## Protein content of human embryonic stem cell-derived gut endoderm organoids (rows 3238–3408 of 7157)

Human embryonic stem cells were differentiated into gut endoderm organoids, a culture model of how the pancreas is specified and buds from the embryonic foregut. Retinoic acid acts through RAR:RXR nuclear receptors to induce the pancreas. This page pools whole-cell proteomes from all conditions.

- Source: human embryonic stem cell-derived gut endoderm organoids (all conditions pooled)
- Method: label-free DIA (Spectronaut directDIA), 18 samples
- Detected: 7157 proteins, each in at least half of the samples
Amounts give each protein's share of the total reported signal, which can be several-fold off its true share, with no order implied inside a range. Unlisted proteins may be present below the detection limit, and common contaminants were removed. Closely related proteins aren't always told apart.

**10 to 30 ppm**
- ABHD11
- ABT1
- ACAA1
- ACSS2
- ACSS3
- AGPAT4
- AMOT
- ARHGAP24
- ASCC1
- ASPSCR1
- ASRGL1
- ATE1
- ATP2B4
- BAZ1A
- BICD2
- C11orf68
- CBLL1
- CCDC117
- CCNH
- CDK7
- CHMP3
- COL6A2
- CRNKL1
- CTSA
- CUL5
- CUTC
- CXCR4
- DAB2
- DAB2IP
- DCUN1D5
- DHRS1
- DHX16
- DMD
- DNAJC6
- DPM3
- EIF3M
- EIF4A2
- ELOF1
- EMILIN2
- ENSG00000254692
- EPHX2
- EXOC8
- EYA3
- FABP7
- FAHD1
- FASTKD5
- FLAD1
- FSD1
- FYTTD1
- GADD45GIP1
- GAK
- GALC
- GCLC
- GGCT
- GIT1
- GLRX
- GMDS
- GNPAT
- GOLGA5
- HGS
- HIGD2A
- HIP1R
- HMGCL
- HSPA13
- HSPA2
- IER3IP1
- IFT22
- ISOC2
- KRR1
- LARS2
- LHX5
- LIPA
- LNPEP
- LSM14A
- LTBP1
- MAN2A1
- MAPK14
- MED1
- METTL5
- MEX3D
- MFSD10
- MLF2
- MNAT1
- MRI1
- MRPL17
- MRPS12
- MRPS25
- MTERF3
- MTG1
- MTX2
- NAA30
- NCBP2
- NDC80
- NEMF
- NFKB2
- NGDN
- NHERF2
- NOSIP
- NUDT15
- NUP37
- OSBPL8
- OVCA2
- PARD3
- PCCB
- PDP1
- PHF6
- PHIP
- PIK3R4
- PLEKHG3
- PML
- PMS1
- POLD2
- POLM
- POLR1A
- PPCS
- PPP4R1
- PRMT6
- QNG1
- QTRT1
- RAB13
- RAVER2
- RHPN2
- RMDN1
- RNF114
- ROR1
- RPP38
- RPUSD2
- RTL8C
- RWDD1
- SAMD4B
- SEC62
- SEL1L
- SETMAR
- SKA3
- SLC27A3
- SLC37A3
- SMAP1
- SNX17
- SNX24
- SPR
- SREK1IP1
- SRPK2
- STAMBPL1
- STX18
- SULF2
- SYNRG
- TACC3
- TAF12
- TAF6
- TBCC
- TCF20
- THUMPD3
- TMED3
- TNPO2
- TOMM20
- TOR1AIP2
- TPBG
- TRAPPC6B
- TSSC4
- TUT1
- UTP6
- WAC
- WDR41
- WFS1
- XRCC4
- YIF1B
- YME1L1
- ZFPL1
- ZHX2
- ZNF462
- ZNF768